Title: Drosophila melanogaster Lethal (3) 03670 (l(3)03670) [Q9VA18]

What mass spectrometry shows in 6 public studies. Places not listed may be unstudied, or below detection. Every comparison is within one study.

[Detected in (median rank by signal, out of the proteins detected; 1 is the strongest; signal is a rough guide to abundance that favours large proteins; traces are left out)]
head [no. 940 of 5300 (1 study)]
whole body [no. 760 of 3100 (1 study)]
female reproductive tract [no. 580 of 1700 (1 study)]
male accessory gland [no. 620 of 1500 (1 study)]
S2R+ cells [no. 2800 of 4200 (1 study)]

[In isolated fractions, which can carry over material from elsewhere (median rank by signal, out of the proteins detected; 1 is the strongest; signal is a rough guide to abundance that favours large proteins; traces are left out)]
embryo, nucleus [no. 250 of 3600 (1 study)]
S2 cells, lipid droplets [no. 1100 of 4100 (1 study)]